# HexCer 18:1;O2/16:0;O

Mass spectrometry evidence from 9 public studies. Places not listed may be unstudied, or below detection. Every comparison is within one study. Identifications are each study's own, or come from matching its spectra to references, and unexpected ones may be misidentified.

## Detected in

CMT27 cells (Canis lupus familiaris) — 1 study
head (Drosophila melanogaster) — 1 study
blood plasma (Homo sapiens) — 1 study
jejunum lumen (Homo sapiens) — 1 study
intestinal lumen (Homo sapiens) — 1 study
stool (Homo sapiens) — 1 study
hippocampus (Homo sapiens) — 1 study
U2OS cells (Homo sapiens) — 1 study
ear skin (Mus musculus) — 1 study
feces (Mus musculus) — 1 study
small intestine (Mus musculus) — 1 study
lung (Mus musculus) — 1 study